# ARF5, ADP ribosylation factor 5, Chlorocebus sabaeus [A0A0D9RCV7]

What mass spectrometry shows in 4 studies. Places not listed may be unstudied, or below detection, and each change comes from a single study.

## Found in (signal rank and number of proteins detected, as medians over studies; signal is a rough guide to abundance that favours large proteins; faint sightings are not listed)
• COS-7 cells	#510 of 7900 (1 study)
• Vero E6 cells (Chlorocebus sabaeus with Severe acute respiratory syndrome coronavirus 2)	#1600 of 4400 (3 studies, 390 to 3500)
• Vero E6 cells	#3500 of 6100 (1 study)